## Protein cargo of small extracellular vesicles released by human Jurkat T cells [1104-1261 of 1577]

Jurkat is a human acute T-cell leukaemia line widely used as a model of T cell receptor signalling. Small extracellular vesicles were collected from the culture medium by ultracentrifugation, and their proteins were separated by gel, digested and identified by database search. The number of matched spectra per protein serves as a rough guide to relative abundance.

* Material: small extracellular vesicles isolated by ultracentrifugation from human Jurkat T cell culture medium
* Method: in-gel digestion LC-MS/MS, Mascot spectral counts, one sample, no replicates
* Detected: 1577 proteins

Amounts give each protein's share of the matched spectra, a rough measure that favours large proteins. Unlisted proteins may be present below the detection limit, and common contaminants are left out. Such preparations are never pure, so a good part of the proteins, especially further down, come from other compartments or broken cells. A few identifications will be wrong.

rank,gene,protein_id,description,amount (ppm)
1104,CLASP2,O75122,CLIP-associating protein 2,110
1105,AP2M1,Q96CW1,AP-2 complex subunit mu,110
1106,MVP,Q14764,Major vault protein,110
1107,UBE2O,Q9C0C9,(E3-independent) E2 ubiquitin-conjugating enzyme,110
1108,SEH1L,Q96EE3,Nucleoporin SEH1,110
1109,RPL10A,P62906,Large ribosomal subunit protein uL1,110
1110,PRMT1,Q99873,Protein arginine N-methyltransferase 1,110
1111,GNA15,P30679,Guanine nucleotide-binding protein subunit alpha-15,110
1112,WDR5,P61964,WD repeat-containing protein 5,110
1113,SACS,Q9NZJ4,Sacsin,110
1114,GNA11,P29992,Guanine nucleotide-binding protein subunit alpha-11,110
1115,PELI2,Q9HAT8,E3 ubiquitin-protein ligase pellino homolog 2,110
1116,SAE1,Q9UBE0,SUMO-activating enzyme subunit 1,110
1117,ACP1,P24666,Low molecular weight phosphotyrosine protein phosphatase,110
1118,GAPVD1,Q14C86,GTPase-activating protein and VPS9 domain-containing protein 1,110
1119,IST1,P53990,IST1 homolog,110
1120,PPP4R3A,Q6IN85,Serine/threonine-protein phosphatase 4 regulatory subunit 3A,110
1121,LARP1,Q6PKG0,La-related protein 1,110
1122,DOCK7,Q96N67,Dedicator of cytokinesis protein 7,110
1123,AP3B1,O00203,AP-3 complex subunit beta-1,110
1124,EPB41,P11171,Protein 4.1,110
1125,FAM98B,Q52LJ0,Protein FAM98B,110
1126,VPS26B,Q4G0F5,Vacuolar protein sorting-associated protein 26B,110
1127,ABRAXAS2,Q15018,BRISC complex subunit Abraxas 2,110
1128,SRGAP2,O75044,SLIT-ROBO Rho GTPase-activating protein 2,110
1129,SERINC5,Q86VE9,Serine incorporator 5,110
1130,PCYT2,Q99447,Ethanolamine-phosphate cytidylyltransferase,110
1131,NUDC,Q9Y266,Nuclear migration protein nudC,110
1132,NANS,Q9NR45,N-acetylneuraminate-9-phosphate synthase,110
1133,IPO4,Q8TEX9,Importin-4,110
1134,U2AF1L5,P0DN76,Splicing factor U2AF 35 kDa subunit-like protein,110
1135,CBX5,P45973,Chromobox protein homolog 5,110
1136,GDI1,P31150,Rab GDP dissociation inhibitor alpha,110
1137,AP1B1,Q10567,AP-1 complex subunit beta-1,110
1138,ANXA5,P08758,Annexin A5,110
1139,PSME4,Q14997,Proteasome activator complex subunit 4,110
1140,HSPH1,Q92598,Heat shock protein 105 kDa,110
1141,SNX6,Q9UNH7,Sorting nexin-6,110
1142,DHX36,Q9H2U1,ATP-dependent DNA/RNA helicase DHX36,110
1143,HYOU1,Q9Y4L1,Hypoxia up-regulated protein 1,110
1144,ASH2L,Q9UBL3,Set1/Ash2 histone methyltransferase complex subunit ASH2,110
1145,RTN4,Q9NQC3,Reticulon-4,110
1146,ARF6,P62330,ADP-ribosylation factor 6,89
1147,CSTF3,Q12996,Cleavage stimulation factor subunit 3,89
1148,RHOC,P08134,Rho-related GTP-binding protein RhoC,89
1149,PIP4K2A,P48426,Phosphatidylinositol 5-phosphate 4-kinase type-2 alpha,89
1150,STAT1,P42224,Signal transducer and activator of transcription 1-alpha/beta,89
1151,WDR77,Q9BQA1,Methylosome protein WDR77,89
1152,SMU1,Q2TAY7,WD40 repeat-containing protein SMU1,89
1153,RNASEH2C,Q8TDP1,Ribonuclease H2 subunit C,89
1154,MBLAC2,Q68D91,Acyl-coenzyme A thioesterase MBLAC2,89
1155,TOMM34,Q15785,Mitochondrial import receptor subunit TOM34,89
1156,LYPLAL1,Q5VWZ2,Lysophospholipase-like protein 1,89
1157,GNG5,P63218,Guanine nucleotide-binding protein G(I)/G(S)/G(O) subunit gamma-5,89
1158,SEC24B,O95487,Protein transport protein Sec24B,89
1159,ARG1,P05089,Arginase-1,89
1160,PM20D2,Q8IYS1,Xaa-Arg dipeptidase,89
1161,WASF2,Q9Y6W5,Actin-binding protein WASF2,89
1162,GPHN,Q9NQX3,Gephyrin,89
1163,RAP2C,Q9Y3L5,Ras-related protein Rap-2c,89
1164,PFKM,P08237,"ATP-dependent 6-phosphofructokinase, muscle type",89
1165,PDCL3,Q9H2J4,Phosducin-like protein 3,89
1166,MEN1,O00255,Menin,89
1167,ZSCAN25,Q6NSZ9,Zinc finger and SCAN domain-containing protein 25,89
1168,KIAA0753,Q2KHM9,Protein moonraker,89
1169,GSS,P48637,Glutathione synthetase,89
1170,RPL37,P61927,Large ribosomal subunit protein eL37,89
1171,ARPC5,O15511,Actin-related protein 2/3 complex subunit 5,89
1172,NCSTN,Q92542,Nicastrin,89
1173,UBA5,Q9GZZ9,Ubiquitin-like modifier-activating enzyme 5,89
1174,MVB12A,Q96EY5,Multivesicular body subunit 12A,89
1175,CALR,P27797,Calreticulin,89
1176,TMX1,Q9H3N1,Thioredoxin-related transmembrane protein 1,89
1177,GRWD1,Q9BQ67,Glutamate-rich WD repeat-containing protein 1,89
1178,EMG1,Q92979,Ribosomal RNA small subunit methyltransferase NEP1,89
1179,MAT2A,P31153,S-adenosylmethionine synthase isoform type-2,89
1180,POLR3B,Q9NW08,DNA-directed RNA polymerase III subunit RPC2,89
1181,SUPT5H,O00267,Transcription elongation factor SPT5,89
1182,BROX,Q5VW32,BRO1 domain-containing protein BROX,89
1183,RAB5A,P20339,Ras-related protein Rab-5A,89
1184,KIF4A,O95239,Chromosome-associated kinesin KIF4A,89
1185,SMG8,Q8ND04,Nonsense-mediated mRNA decay factor SMG8,89
1186,SETD5,Q9C0A6,Histone-lysine N-methyltransferase SETD5,89
1187,P4HB,P07237,Protein disulfide-isomerase,89
1188,RAC3,P60763,Ras-related C3 botulinum toxin substrate 3,89
1189,REPIN1,Q9BWE0,DNA-binding protein REPIN1,89
1190,SLTM,Q9NWH9,SAFB-like transcription modulator,89
1191,MGAM,O43451,Maltase-glucoamylase,89
1192,RALB,P11234,Ras-related protein Ral-B,89
1193,DDX46,Q7L014,Probable ATP-dependent RNA helicase DDX46,89
1194,HCFC2,Q9Y5Z7,Host cell factor 2,89
1195,AKR7L,Q8NHP1,Aflatoxin B1 aldehyde reductase member 4,89
1196,SLIT2,O94813,Slit homolog 2 protein,89
1197,RTTN,Q86VV8,Rotatin,89
1198,GET4,Q7L5D6,Golgi to ER traffic protein 4 homolog,89
1199,PRPS1L1,P21108,Ribose-phosphate pyrophosphokinase 3,89
1200,RHOF,Q9HBH0,Rho-related GTP-binding protein RhoF,89
1201,GYS2,P54840,"Glycogen [starch] synthase, liver",89
1202,RNH1,P13489,Ribonuclease inhibitor,89
1203,RAB2B,Q8WUD1,Ras-related protein Rab-2B,89
1204,GLUL,P15104,Glutamine synthetase,89
1205,PDLIM1,O00151,PDZ and LIM domain protein 1,89
1206,USP39,Q53GS9,Ubiquitin carboxyl-terminal hydrolase 39,89
1207,DMD,P11532,Dystrophin,89
1208,CLIC4,Q9Y696,Chloride intracellular channel protein 4,89
1209,CEP55,Q53EZ4,Centrosomal protein of 55 kDa,89
1210,CHD5,Q8TDI0,Chromodomain-helicase-DNA-binding protein 5,89
1211,UBE3A,Q05086,Ubiquitin-protein ligase E3A,89
1212,HARS1,P12081,"Histidine--tRNA ligase, cytoplasmic",89
1213,CLTB,P09497,Clathrin light chain B,89
1214,PABPC3,Q9H361,Polyadenylate-binding protein 3,89
1215,PABPC1L,Q4VXU2,Polyadenylate-binding protein 1-like,89
1216,MDH2,P40926,"Malate dehydrogenase, mitochondrial",89
1217,IMPDH2,P12268,Inosine-5'-monophosphate dehydrogenase 2,89
1218,MAGOHB,Q96A72,Protein mago nashi homolog 2,89
1219,RBM34,P42696,RNA-binding protein 34,89
1220,RPS10P5,Q9NQ39,Putative ribosomal protein eS10-like,89
1221,GGCT,O75223,Gamma-glutamylcyclotransferase,89
1222,HECTD3,Q5T447,E3 ubiquitin-protein ligase HECTD3,89
1223,ARMC8,Q8IUR7,Armadillo repeat-containing protein 8,89
1224,ELAVL1,Q15717,ELAV-like protein 1,89
1225,RFC1,P35251,Replication factor C subunit 1,89
1226,VTA1,Q9NP79,Vacuolar protein sorting-associated protein VTA1 homolog,89
1227,PPP5C,P53041,Serine/threonine-protein phosphatase 5,89
1228,METTL5,Q9NRN9,rRNA N(6)-adenosine-methyltransferase METTL5,89
1229,CHMP1A,Q9HD42,Charged multivesicular body protein 1a,89
1230,TNPO1,Q92973,Transportin-1,89
1231,FAM120A,Q9NZB2,Constitutive coactivator of PPAR-gamma-like protein 1,89
1232,ISG15,P05161,Ubiquitin-like protein ISG15,89
1233,MYG1,Q9HB07,MYG1 exonuclease,89
1234,POP1,Q99575,Ribonucleases P/MRP protein subunit POP1,89
1235,CD82,P27701,CD82 antigen,89
1236,QNG1,Q5T6V5,Queuosine 5'-phosphate N-glycosylase/hydrolase,89
1237,AMOTL1,Q8IY63,Angiomotin-like protein 1,89
1238,DPF2,Q92785,Zinc finger protein ubi-d4,89
1239,FTL,P02792,Ferritin light chain,89
1240,GSTM2,P28161,Glutathione S-transferase Mu 2,89
1241,PKN1,Q16512,Serine/threonine-protein kinase N1,89
1242,CD247,P20963,T-cell surface glycoprotein CD3 zeta chain,89
1243,SF3B6,Q9Y3B4,Splicing factor 3B subunit 6,89
1244,SRSF5,Q13243,Serine/arginine-rich splicing factor 5,89
1245,SAMD9,Q5K651,Sterile alpha motif domain-containing protein 9,89
1246,ATG16L1,Q676U5,Autophagy-related protein 16-1,89
1247,SLC29A1,Q99808,Equilibrative nucleoside transporter 1,89
1248,WDR12,Q9GZL7,Ribosome biogenesis protein WDR12,89
1249,S100A8,P05109,Protein S100-A8,89
1250,COTL1,Q14019,Coactosin-like protein,89
1251,OPA1,O60313,"Dynamin-like GTPase OPA1, mitochondrial",89
1252,STRN3,Q13033,Striatin-3,89
1253,DHPS,P49366,Deoxyhypusine synthase,89
1254,A2ML1,A8K2U0,Alpha-2-macroglobulin-like protein 1,89
1255,CPLANE1,Q9H799,Ciliogenesis and planar polarity effector 1,89
1256,ELMO2,Q96JJ3,Engulfment and cell motility protein 2,89
1257,BLTP3B,A0JNW5,Bridge-like lipid transfer protein family member 3B,89
1258,DNAAF10,Q96MX6,Dynein axonemal assembly factor 10,89
1259,AHNAK2,Q8IVF2,Protein AHNAK2,89
1260,HSP90B2P,Q58FF3,Putative endoplasmin-like protein,89
1261,GNA14,O95837,Guanine nucleotide-binding protein subunit alpha-14,89